## Proteome of a Mycolicibacterium smegmatis fbiC deletion mutant grown to mid-log phase [1-272 of 3541]

fbiC encodes FO synthase, which builds the deazaflavin FO from tyrosine and an intermediate of the riboflavin pathway; FO is the precursor of cofactor F420, so the deletion leaves the cells without F420. The mutant was grown in 7H9 broth with OADC to mid-log phase without added riboflavin. The protein pellet left after solvent extraction of metabolites was analysed by label-free data-independent acquisition.

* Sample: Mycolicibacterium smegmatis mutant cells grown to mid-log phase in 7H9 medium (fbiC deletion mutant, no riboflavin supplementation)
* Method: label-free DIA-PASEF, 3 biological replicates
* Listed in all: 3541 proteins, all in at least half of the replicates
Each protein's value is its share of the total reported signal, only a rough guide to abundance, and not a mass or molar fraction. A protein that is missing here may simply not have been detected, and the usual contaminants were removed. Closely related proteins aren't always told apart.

| rank | gene name | accession | description | amount (%) |
| --- | --- | --- | --- | --- |
| 1 | groEL2 | A0QQU5 | Chaperonin GroEL 2 | 1.1 |
| 2 | glnA | A0R079 | Glutamine synthetase | 0.9 |
| 3 | MSMEG_1807 | MSMEG_1807 | acetyl-/propionyl-coenzyme A carboxylase alpha chain | 0.69 |
| 4 | MSMEG_4281 | MSMEG_4281 | cytosol aminopeptidase | 0.67 |
| 5 | MSMEG_2079 | MSMEG_2079 | alcohol dehydrogenase | 0.66 |
| 6 | mIHF | A0QWS8 | Integration host factor | 0.64 |
| 7 | acnA | A0QX20 | Aconitate hydratase A | 0.64 |
| 8 | hup | Q9ZHC5 | DNA-binding protein HupB | 0.59 |
| 9 | sucB | MSMEG_4283 | 2-oxoglutarate dehydrogenase, E2 component, dihydrolipoamide succinyltransferase | 0.58 |
| 10 | rpsI | A0QSP9 | Small ribosomal subunit protein uS9 | 0.57 |
| 11 | dnaK | A0QQC8 | Chaperone protein DnaK | 0.55 |
| 12 | glpK | MSMEG_6759 | glycerol kinase | 0.5 |
| 13 | rpsA | A0QYY6 | Small ribosomal subunit protein bS1 | 0.48 |
| 14 | rpsR2 | A0R7F7 | Small ribosomal subunit protein bS18B | 0.47 |
| 15 | gapA | A0QWW2 | Glyceraldehyde-3-phosphate dehydrogenase | 0.45 |
| 16 | tuf | A0QS98 | Elongation factor Tu | 0.44 |
| 17 | MSMEG_5246 | MSMEG_5246 | NAD(P)H nitroreductase acg | 0.44 |
| 18 | rplE | A0QSG1 | Large ribosomal subunit protein uL5 | 0.42 |
| 19 | MSMEG_2104 | MSMEG_2104 | GntR-family protein transcriptional regulator | 0.42 |
| 20 | rpsM | A0QSL5 | Small ribosomal subunit protein uS13 | 0.41 |
| 21 | MSMEG_0211 | MSMEG_0211 | ABC transporter, ATP-binding protein | 0.4 |
| 22 | aceE | A0R0B0 | Pyruvate dehydrogenase E1 component | 0.38 |
| 23 | adhc1 | P0CH36 | NADP-dependent alcohol dehydrogenase C 1 | 0.38 |
| 24 | MSMEG_3247 | MSMEG_3247 | branched-chain amino acid ABC transporter substrate-binding protein | 0.38 |
| 25 | ald | A0QVQ8 | Alanine dehydrogenase | 0.37 |
| 26 | rpmF | A0R3I9 | Large ribosomal subunit protein bL32 | 0.37 |
| 27 | fgd | A0QQJ4 | F420-dependent glucose-6-phosphate dehydrogenase | 0.36 |
| 28 | gcvP | MSMEG_3642 | glycine dehydrogenase | 0.36 |
| 29 | rpsD | A0QSL7 | Small ribosomal subunit protein uS4 | 0.33 |
| 30 | MSMEG_5273 | MSMEG_5273 | beta-ketoadipyl CoA thiolase | 0.32 |
| 31 | rpmA | A0R150 | Large ribosomal subunit protein bL27 | 0.32 |
| 32 | tkt | MSMEG_3103 | transketolase | 0.32 |
| 33 | MSMEG_1654 | MSMEG_1654 | isocitrate dehydrogenase, NADP-dependent | 0.32 |
| 34 | rplP | A0QSD8 | Large ribosomal subunit protein uL16 | 0.31 |
| 35 | rplJ | A0QS62 | Large ribosomal subunit protein uL10 | 0.31 |
| 36 | rplW | A0QSD3 | Large ribosomal subunit protein uL23 | 0.31 |
| 37 | rplX | A0QSG0 | Large ribosomal subunit protein uL24 | 0.31 |
| 38 | rpoB | P60281 | DNA-directed RNA polymerase subunit beta | 0.3 |
| 39 | MSMEG_4920 | A0R1Y7 | Probable acetyl-CoA acetyltransferase | 0.29 |
| 40 | rplR | MSMEG_1471 | ribosomal protein L18 | 0.29 |
| 41 | rpsJ | A0QSD0 | Small ribosomal subunit protein uS10 | 0.29 |
| 42 | pgk | A0QWW3 | Phosphoglycerate kinase | 0.28 |
| 43 | serA | MSMEG_2378 | D-3-phosphoglycerate dehydrogenase | 0.28 |
| 44 | rplF | A0QSG4 | Large ribosomal subunit protein uL6 | 0.27 |
| 45 | MSMEG_3811 | MSMEG_3811 | universal stress protein family protein, putative | 0.27 |
| 46 | acpM | A0R0B3 | Meromycolate extension acyl carrier protein | 0.27 |
| 47 | rpsP | A0QV37 | Small ribosomal subunit protein bS16 | 0.26 |
| 48 | MSMEG_0919 | MSMEG_0919 | heparin-binding hemagglutinin | 0.26 |
| 49 | rpsL | A0QS96 | Small ribosomal subunit protein uS12 | 0.26 |
| 50 | gnd | MSMEG_3632 | 6-phosphogluconate dehydrogenase, decarboxylating | 0.26 |
| 51 | MSMEG_6189 | MSMEG_6189 | transcriptional regulator, Crp/Fnr family protein | 0.25 |
| 52 | rplN | A0QSF9 | Large ribosomal subunit protein uL14 | 0.25 |
| 53 | MSMEG_6458 | MSMEG_6458 | glutamate synthase, small subunit | 0.25 |
| 54 | sdhA | MSMEG_1670 | succinate dehydrogenase, flavoprotein subunit | 0.25 |
| 55 | atpA | A0R202 | ATP synthase subunit alpha | 0.25 |
| 56 | gltA | MSMEG_5672 | citrate synthase I | 0.25 |
| 57 | rpoA | A0QSL8 | DNA-directed RNA polymerase subunit alpha | 0.25 |
| 58 | eno | A0R3B8 | Enolase | 0.25 |
| 59 | MSMEG_0643 | MSMEG_0643 | extracellular solute-binding protein, family protein 5, putative | 0.25 |
| 60 | sucC | A0R3M4 | Succinate--CoA ligase [ADP-forming] subunit beta | 0.25 |
| 61 | MSMEG_2426 | MSMEG_2426 | nitrogen regulatory protein P-II | 0.25 |
| 62 | rplB | A0QSD4 | Large ribosomal subunit protein uL2 | 0.25 |
| 63 | etfA | MSMEG_2352 | electron transfer flavoprotein, alpha subunit | 0.24 |
| 64 | rpsE | A0QSG6 | Small ribosomal subunit protein uS5 | 0.24 |
| 65 | rpsS | A0QSD5 | Small ribosomal subunit protein uS19 | 0.24 |
| 66 | rpsC | A0QSD7 | Small ribosomal subunit protein uS3 | 0.24 |
| 67 | MSMEG_3950 | A0QZA1 | Universal stress protein MSMEG_3950/MSMEI_3859 | 0.24 |
| 68 | rpsG | A0QS97 | Small ribosomal subunit protein uS7 | 0.24 |
| 69 | MSMEG_3932 | MSMEG_3932 | 14 kDa antigen | 0.23 |
| 70 | rpsQ | A0QSE0 | Small ribosomal subunit protein uS17 | 0.23 |
| 71 | groEL1 | A0QSS4 | Chaperonin GroEL 1 | 0.23 |
| 72 | MSMEG_4757 | MSMEG_4757 | fatty acid synthase | 0.22 |
| 73 | clpC1 | A0R574 | ATP-dependent Clp protease ATP-binding subunit ClpC1 | 0.22 |
| 74 | rplV | A0QSD6 | Large ribosomal subunit protein uL22 | 0.22 |
| 75 | rplK | A0QS45 | Large ribosomal subunit protein uL11 | 0.22 |
| 76 | MSMEG_6242 | MSMEG_6242 | alcohol dehydrogenase, iron-containing | 0.22 |
| 77 | rpoC | A0QS66 | DNA-directed RNA polymerase subunit beta' | 0.22 |
| 78 | MSMEG_3235 | MSMEG_3235 | ABC-type amino acid transport system, secreted component | 0.22 |
| 79 | MSMEG_4329 | MSMEG_4329 | propionyl-CoA carboxylase beta chain | 0.22 |
| 80 | rpsN | A0R550 | Small ribosomal subunit protein uS14A | 0.22 |
| 81 | sucD | MSMEG_5524 | succinyl-CoA synthetase, alpha subunit | 0.21 |
| 82 | pnp | A0QVQ5 | Polyribonucleotide nucleotidyltransferase | 0.21 |
| 83 | rpsH | A0QSG3 | Small ribosomal subunit protein uS8 | 0.21 |
| 84 | MSMEG_6761 | MSMEG_6761 | glycerol-3-phosphate dehydrogenase 2 | 0.21 |
| 85 | MSMEG_0702 | MSMEG_0702 | monooxygenase | 0.21 |
| 86 | rpsT | A0R102 | Small ribosomal subunit protein bS20 | 0.2 |
| 87 | MSMEG_4891 | A0R1V9 | Alkyl hydroperoxide reductase C | 0.2 |
| 88 | guaB | MSMEG_1602 | inosine-5'-monophosphate dehydrogenase | 0.2 |
| 89 | rplM | A0QSP8 | Large ribosomal subunit protein uL13 | 0.2 |
| 90 | inhA | P42829 | Enoyl-[acyl-carrier-protein] reductase [NADH] | 0.2 |
| 91 | MSMEG_1028 | MSMEG_1028 | geranylgeranyl reductase | 0.2 |
| 92 | rplA | A0QS46 | Large ribosomal subunit protein uL1 | 0.2 |
| 93 | rplO | MSMEG_1474 | ribosomal protein L15 | 0.2 |
| 94 | metK | A0QWT3 | S-adenosylmethionine synthase | 0.2 |
| 95 | MSMEG_4533 | MSMEG_4533 | sulfate-binding protein | 0.2 |
| 96 | MSMEG_0024 | MSMEG_0024 | peptidyl-prolyl cis-trans isomerase B | 0.19 |
| 97 | moxR | MSMEG_3147 | ATPase, MoxR family protein | 0.19 |
| 98 | MSMEG_3945 | MSMEG_3945 | universal stress protein family protein | 0.19 |
| 99 | pyk | MSMEG_3227 | pyruvate kinase | 0.19 |
| 100 | glcB | MSMEG_3640 | malate synthase G | 0.19 |
| 101 | rho | MSMEG_4954 | transcription termination factor Rho | 0.19 |
| 102 | MSMEG_3620 | MSMEG_3620 | Luciferase-like domain-containing protein | 0.19 |
| 103 | infC | MSMEG_3793 | translation initiation factor IF-3 | 0.19 |
| 104 | mqo | A0QVL2 | Probable malate:quinone oxidoreductase | 0.18 |
| 105 | lpdA | MSMEG_0903 | dihydrolipoamide dehydrogenase | 0.18 |
| 106 | tig | A0R199 | Trigger factor | 0.18 |
| 107 | MSMEG_2982 | MSMEG_2982 | putative periplasmic binding protein | 0.18 |
| 108 | rplT | A0QYU6 | Large ribosomal subunit protein bL20 | 0.18 |
| 109 | atpD | A0R200 | ATP synthase subunit beta | 0.17 |
| 110 | MSMEG_0371 | MSMEG_0371 | MaoC like domain protein | 0.17 |
| 111 | infB | MSMEG_2628 | translation initiation factor IF-2 | 0.17 |
| 112 | MSMEG_5373 | MSMEG_5373 | nitrilase 2 | 0.17 |
| 113 | MSMEG_1030 | MSMEG_1030 | monooxygenase | 0.17 |
| 114 | tal | A0QWX9 | Transaldolase | 0.17 |
| 115 | hybC | MSMEG_2263 | hydrogenase-2, large subunit | 0.17 |
| 116 | MSMEG_0372 | MSMEG_0372 | oxidoreductase, short chain dehydrogenase/reductase family protein | 0.17 |
| 117 | pepN | MSMEG_4690 | aminopeptidase N | 0.17 |
| 118 | tsf | A0QVB9 | Elongation factor Ts | 0.17 |
| 119 | sodC | MSMEG_0835 | copper/zinc superoxide dismutase | 0.17 |
| 120 | cwsA | A0QNF5 | Cell wall synthesis protein CwsA | 0.17 |
| 121 | mmsA | MSMEG_2449 | methylmalonate-semialdehyde dehydrogenase | 0.16 |
| 122 | glyA | A0R2V7 | Serine hydroxymethyltransferase | 0.16 |
| 123 | etfB | MSMEG_2351 | electron transfer flavoprotein, beta subunit | 0.16 |
| 124 | sodA | A0R652 | Superoxide dismutase [Mn] | 0.16 |
| 125 | bfr | MSMEG_3564 | bacterioferritin | 0.16 |
| 126 | ndh | MSMEG_3621 | NADH dehydrogenase | 0.16 |
| 127 | prcA | A0QZ46 | Proteasome subunit alpha | 0.16 |
| 128 | rpsB | A0QVB8 | Small ribosomal subunit protein uS2 | 0.16 |
| 129 | MSMEG_4700 | MSMEG_4700 | ABC-transporter protein, ATP binding component | 0.16 |
| 130 | MSMEG_5789 | A0R4C9 | Putative thiosulfate sulfurtransferase | 0.15 |
| 131 | lprG | A0QWU8 | Lipoarabinomannan carrier protein LprG | 0.15 |
| 132 | mabA | P71534 | 3-oxoacyl-[acyl-carrier-protein] reductase MabA | 0.15 |
| 133 | MSMEG_1610 | MSMEG_1610 | glutamine-hydrolyzing GMP synthase | 0.15 |
| 134 | kgd | A0R2B1 | Multifunctional 2-oxoglutarate metabolism enzyme | 0.15 |
| 135 | MSMEG_0391 | MSMEG_0391 | Rmt3 protein | 0.15 |
| 136 | argG | A0QYS6 | Argininosuccinate synthase | 0.15 |
| 137 | MSMEG_2081 | MSMEG_2081 | putative acyl-CoA dehydrogenase | 0.15 |
| 138 | ilvC | A0QUX8 | Ketol-acid reductoisomerase (NADP(+)) | 0.15 |
| 139 | MSMEG_2408 | A0QV10 | Aldo-keto reductase MSMEG_2408/MSMEI_2347 | 0.14 |
| 140 | MSMEG_1341 | MSMEG_1341 | MaoC family protein | 0.14 |
| 141 | MSMEG_0935 | MSMEG_0935 | 2,3-bisphosphoglycerate-dependent phosphoglycerate mutase | 0.14 |
| 142 | wag31 | A0R006 | Cell wall synthesis protein Wag31 | 0.14 |
| 143 | ahpD | Q50441 | Alkyl hydroperoxide reductase AhpD | 0.14 |
| 144 | gyrB | A0QNE0 | DNA gyrase subunit B | 0.14 |
| 145 | hemL | A0QR33 | Glutamate-1-semialdehyde 2,1-aminomutase | 0.14 |
| 146 | fadD32 | A0R618 | Long-chain-fatty-acid--AMP ligase FadD32 | 0.14 |
| 147 | MSMEG_5058 | MSMEG_5058 | ABC transporter, ATP-binding protein SugC | 0.14 |
| 148 | MSMEG_0987 | MSMEG_0987 | Transmembrane protein | 0.14 |
| 149 | rpsO | A0QVQ3 | Small ribosomal subunit protein uS15 | 0.14 |
| 150 | secA1 | P71533 | Protein translocase subunit SecA 1 | 0.14 |
| 151 | MSMEG_2450 | MSMEG_2450 | adenosylmethionine--8-amino-7-oxononanoate transaminase | 0.14 |
| 152 | glpX | MSMEG_5239 | fructose-1,6-bisphosphatase, class II | 0.13 |
| 153 | nrdE1 | P0CG99 | Ribonucleoside-diphosphate reductase subunit alpha 1 | 0.13 |
| 154 | rplQ | A0QSL9 | Large ribosomal subunit protein bL17 | 0.13 |
| 155 | MSMEG_0373 | MSMEG_0373 | 3-ketoacyl-CoA thiolase | 0.13 |
| 156 | MSMEG_5240 | MSMEG_5240 | fumarate hydratase class II | 0.13 |
| 157 | clpP | MSMEG_4672 | Clp protease | 0.13 |
| 158 | leuB | MSMEG_2379 | 3-isopropylmalate dehydrogenase | 0.13 |
| 159 | MSMEG_3155 | MSMEG_3155 | band 7 protein | 0.13 |
| 160 | rplI | A0R7F6 | Large ribosomal subunit protein bL9 | 0.13 |
| 161 | MSMEG_1165 | A0QRM0 | Nucleotide-binding protein MSMEG_1165 | 0.13 |
| 162 | MSMEG_6282 | MSMEG_6282 | KanY protein | 0.13 |
| 163 | gatB | A0QUX1 | Aspartyl/glutamyl-tRNA(Asn/Gln) amidotransferase subunit B | 0.13 |
| 164 | MSMEG_4752 | MSMEG_4752 | DUF3618 domain-containing protein | 0.13 |
| 165 | MSMEG_5245 | MSMEG_5245 | universal stress protein family protein | 0.13 |
| 166 | sdhB | MSMEG_1669 | succinate dehydrogenase, iron-sulfur protein | 0.13 |
| 167 | MSMEG_6047 | MSMEG_6047 | cation ABC transporter, periplasmic cation-binding protein, putative | 0.12 |
| 168 | prcB | A0QZ47 | Proteasome subunit beta | 0.12 |
| 169 | MSMEG_5431 | MSMEG_5431 | ribosomal protein L25, Ctc-form | 0.12 |
| 170 | MSMEG_4262 | MSMEG_4262 | ubiquinol-cytochrome c reductase iron-sulfur subunit | 0.12 |
| 171 | MSMEG_0913 | MSMEG_0913 | methoxy mycolic acid synthase 1 | 0.12 |
| 172 | pruA | MSMEG_5119 | 1-pyrroline-5-carboxylate dehydrogenase | 0.12 |
| 173 | pyrG | A0QYQ7 | CTP synthase | 0.12 |
| 174 | MSMEG_5126 | MSMEG_5126 | FO synthase | 0.12 |
| 175 | ffh | MSMEG_2430 | signal recognition particle protein | 0.12 |
| 176 | rplC | A0QSD1 | Large ribosomal subunit protein uL3 | 0.12 |
| 177 | MSMEG_4722 | MSMEG_4722 | short-chain dehydrogenase | 0.12 |
| 178 | MSMEG_1681 | MSMEG_1681 | endoribonuclease L-PSP superfamily protein | 0.12 |
| 179 | MSMEG_6284 | MSMEG_6284 | cyclopropane-fatty-acyl-phospholipid synthase | 0.12 |
| 180 | MSMEG_4957 | MSMEG_4957 | homoserine dehydrogenase | 0.12 |
| 181 | pgi | A0R3N9 | Glucose-6-phosphate isomerase | 0.12 |
| 182 | purL | MSMEG_5824 | phosphoribosylformylglycinamidine synthase II | 0.12 |
| 183 | ssb | Q9AFI5 | Single-stranded DNA-binding protein | 0.12 |
| 184 | MSMEG_3507 | MSMEG_3507 | fructose-bisphosphate aldolase class-I | 0.12 |
| 185 | rplD | A0QSD2 | Large ribosomal subunit protein uL4 | 0.12 |
| 186 | MSMEG_2526 | MSMEG_2526 | copper methylamine oxidase | 0.12 |
| 187 | MSMEG_6502 | MSMEG_6502 | EfeO-type cupredoxin-like domain-containing protein | 0.12 |
| 188 | MSMEG_5611 | MSMEG_5611 | spore protein | 0.11 |
| 189 | rpmI | A0QYU7 | Large ribosomal subunit protein bL35 | 0.11 |
| 190 | chdC | A0QW25 | Coproheme decarboxylase | 0.11 |
| 191 | MSMEG_1060 | MSMEG_1060 | putative Lsr2 protein | 0.11 |
| 192 | MSMEG_4328 | MSMEG_4328 | 3-oxoacyl-[acyl-carrier-protein] synthase 2 | 0.11 |
| 193 | MSMEG_0732 | MSMEG_0732 | chaperone ClpB | 0.11 |
| 194 | xylB | MSMEG_3257 | xylulokinase | 0.11 |
| 195 | MSMEG_5684 | MSMEG_5684 | phosphoserine aminotransferase, putative | 0.11 |
| 196 | secD | MSMEG_2961 | protein-export membrane protein SecD | 0.11 |
| 197 | MSMEG_4327 | MSMEG_4327 | 3-oxoacyl-[acyl-carrier-protein] synthase 1 | 0.11 |
| 198 | fabD | A0R0B2 | Malonyl CoA-acyl carrier protein transacylase | 0.11 |
| 199 | MSMEG_5715 | MSMEG_5715 | Luciferase-like domain-containing protein | 0.11 |
| 200 | MSMEG_1392 | MSMEG_1392 | alcohol dehydrogenase, class IV | 0.11 |
| 201 | typA | MSMEG_5132 | GTP-binding protein TypA/BipA | 0.11 |
| 202 | lysS | MSMEG_6094 | lysyl-tRNA synthetase | 0.11 |
| 203 | MSMEG_5538 | MSMEG_5538 | [NADP+] succinate-semialdehyde dehydrogenase | 0.11 |
| 204 | rpmG2 | A0R551 | Large ribosomal subunit protein bL33B | 0.11 |
| 205 | MSMEG_6059 | MSMEG_6059 | IrpA | 0.11 |
| 206 | MSMEG_0216 | MSMEG_0216 | 3-hydroxyacyl-CoA dehydrogenase | 0.11 |
| 207 | MSMEG_4646 | MSMEG_4646 | pyruvate synthase | 0.11 |
| 208 | MSMEG_3559 | MSMEG_3559 | short chain dehydrogenase | 0.11 |
| 209 | MSMEG_4268 | MSMEG_4268 | cytochrome c oxidase subunit 2 | 0.11 |
| 210 | gyrA | P48354 | DNA gyrase subunit A | 0.11 |
| 211 | MSMEG_4261 | MSMEG_4261 | ubiquinol-cytochrome c reductase cytochrome c subunit | 0.11 |
| 212 | MSMEG_6746 | MSMEG_6746 | oxidoreductase, aldo/keto reductase family protein | 0.11 |
| 213 | MSMEG_6434 | MSMEG_6434 | Uncharacterized protein | 0.11 |
| 214 | MSMEG_3106 | MSMEG_3106 | quinone oxidoreductase | 0.11 |
| 215 | katG2 | A0QXX7 | Catalase-peroxidase 2 | 0.1 |
| 216 | MSMEG_1543 | MSMEG_1543 | eptc-inducible aldehyde dehydrogenase | 0.1 |
| 217 | glyS | MSMEG_4485 | glycyl-tRNA synthetase | 0.1 |
| 218 | MSMEG_2641 | MSMEG_2641 | enoyl-CoA hydratase | 0.1 |
| 219 | mpa | A0QZ54 | Proteasome-associated ATPase | 0.1 |
| 220 | MSMEG_4263 | MSMEG_4263 | ubiquinol-cytochrome c reductase cytochrome b subunit | 0.1 |
| 221 | MSMEG_6391 | MSMEG_6391 | propionyl-CoA carboxylase beta chain | 0.1 |
| 222 | MSMEG_1635 | MSMEG_1635 | nitroreductase family protein | 0.1 |
| 223 | MSMEG_5639 | MSMEG_5639 | enoyl-CoA hydratase | 0.1 |
| 224 | ilvD | MSMEG_0229 | dihydroxy-acid dehydratase | 0.1 |
| 225 | MSMEG_1762 | MSMEG_1762 | piperideine-6-carboxylic acid dehydrogenase | 0.1 |
| 226 | gcvT | MSMEG_4278 | glycine cleavage system T protein | 0.1 |
| 227 | MSMEG_4915 | MSMEG_4915 | alpha-glucan phosphorylase family protein | 0.099 |
| 228 | mftD | A0QSB9 | Pre-mycofactocin synthase | 0.099 |
| 229 | proS | A0QVM0 | Proline--tRNA ligase | 0.099 |
| 230 | MSMEG_5183 | MSMEG_5183 | 3-Hydroxyacyl-CoA dehydrogenase | 0.099 |
| 231 | MSMEG_5243 | MSMEG_5243 | helix-turn-helix motif | 0.098 |
| 232 | phoP | MSMEG_5872 | DNA-binding response regulator PhoP | 0.098 |
| 233 | MSMEG_1813 | MSMEG_1813 | propionyl-CoA carboxylase beta chain | 0.098 |
| 234 | acsA | A0R5G1 | Acetyl-coenzyme A synthetase | 0.098 |
| 235 | purQ | MSMEG_5831 | phosphoribosylformylglycinamidine synthase I | 0.098 |
| 236 | MSMEG_5136 | MSMEG_5136 | helix-turn-helix motif | 0.097 |
| 237 | dapD | A0R2G5 | 2,3,4,5-tetrahydropyridine-2,6-dicarboxylate N-succinyltransferase | 0.095 |
| 238 | purD | MSMEG_5852 | phosphoribosylamine--glycine ligase | 0.095 |
| 239 | MSMEG_6431 | MSMEG_6431 | Nucleoid-associated protein EspR | 0.095 |
| 240 | MSMEG_0317 | MSMEG_0317 | conserved hypothetical protein | 0.094 |
| 241 | MSMEG_0550 | MSMEG_0550 | sulfonate binding protein | 0.094 |
| 242 | MSMEG_3952 | MSMEG_3952 | Uncharacterized protein | 0.093 |
| 243 | MSMEG_0234 | MSMEG_0234 | metallopeptidase | 0.092 |
| 244 | fbpB | A0QU51 | Diacylglycerol acyltransferase/mycolyltransferase Ag85B | 0.092 |
| 245 | MSMEG_5270 | MSMEG_5270 | cystathionine beta-synthase | 0.091 |
| 246 | folD | A0QSY5 | Bifunctional protein FolD | 0.091 |
| 247 | rplS | A0QV42 | Large ribosomal subunit protein bL19 | 0.091 |
| 248 | MSMEG_2080 | MSMEG_2080 | putative acyl-CoA dehydrogenase | 0.089 |
| 249 | ftsY | MSMEG_2424 | signal recognition particle-docking protein FtsY | 0.089 |
| 250 | ilvE | A0R066 | Branched-chain-amino-acid aminotransferase | 0.088 |
| 251 | MSMEG_1345 | MSMEG_1345 | transcription antitermination protein NusG | 0.088 |
| 252 | MSMEG_2727 | MSMEG_2727 | glutamate binding protein | 0.088 |
| 253 | MSMEG_2758 | MSMEG_2758 | sigma factor MysA | 0.088 |
| 254 | rplL | MSMEG_1365 | ribosomal protein L7/L12 | 0.087 |
| 255 | rpsF | A0R7F9 | Small ribosomal subunit protein bS6 | 0.087 |
| 256 | MSMEG_1475 | MSMEG_1475 | Luciferase-like domain-containing protein | 0.087 |
| 257 | MSMEG_1662 | MSMEG_1662 | taurine-pyruvate aminotransferase | 0.087 |
| 258 | MSMEG_5512 | MSMEG_5512 | magnesium chelatase | 0.086 |
| 259 | MSMEG_3570 | MSMEG_3570 | Integral membrane bound transporter domain-containing protein | 0.086 |
| 260 | rpsK | A0QSL6 | Small ribosomal subunit protein uS11 | 0.086 |
| 261 | pheT | MSMEG_3777 | phenylalanyl-tRNA synthetase, beta subunit | 0.085 |
| 262 | xypA | A0QYB3 | Xylitol-binding protein | 0.085 |
| 263 | carB | MSMEG_3047 | carbamoyl-phosphate synthase, large subunit | 0.085 |
| 264 | mprA | A0R3I8 | Response regulator MprA | 0.085 |
| 265 | ureC | A0QYE0 | Urease subunit alpha | 0.085 |
| 266 | MSMEG_5164 | MSMEG_5164 | zinc-binding alcohol dehydrogenase family protein | 0.084 |
| 267 | MSMEG_1959 | A0QTT7 | UPF0182 protein MSMEG_1959/MSMEI_1915 | 0.084 |
| 268 | MSMEG_6286 | A0R5R7 | Putative aminotransferase MSMEG_6286/MSMEI_6121 | 0.082 |
| 269 | MSMEG_6452 | MSMEG_6452 | [NADP+] succinate-semialdehyde dehydrogenase | 0.082 |
| 270 | leuS | A0R7H5 | Leucine--tRNA ligase | 0.082 |
| 271 | orB | MSMEG_4645 | alpha oxoglutarate ferredoxin oxidoreductase, beta subunit | 0.082 |
| 272 | pckG | A0QP32 | Phosphoenolpyruvate carboxykinase [GTP] | 0.082 |

The top of the list resembles an actively growing mycobacterium, led by GroEL2, glutamine synthetase, nucleoid-associated proteins (HupB, mIHF), ribosomal proteins and central metabolic enzymes. The F420-dependent glucose-6-phosphate dehydrogenase Fgd is still abundant, since losing its cofactor need not reduce the amount of enzyme.